# TPBG Trophoblast glycoprotein in Chlorocebus sabaeus

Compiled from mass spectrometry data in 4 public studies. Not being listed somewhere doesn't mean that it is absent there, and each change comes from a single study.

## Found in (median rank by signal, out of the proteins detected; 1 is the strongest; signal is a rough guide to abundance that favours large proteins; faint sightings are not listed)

- Vero E6 cells — #1800 of 5100 (2 studies, 1300 to 2200)
- Vero E6 cells (Chlorocebus sabaeus with Severe acute respiratory syndrome coronavirus 2) — #2500 of 4400 (3 studies, 1100 to 2800)
- COS-7 cells — #4400 of 7900 (1 study)

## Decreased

- SARS-CoV-2 infection (24 h) vs mock, in Vero E6 African green monkey kidney cells: 1.8× (n=3)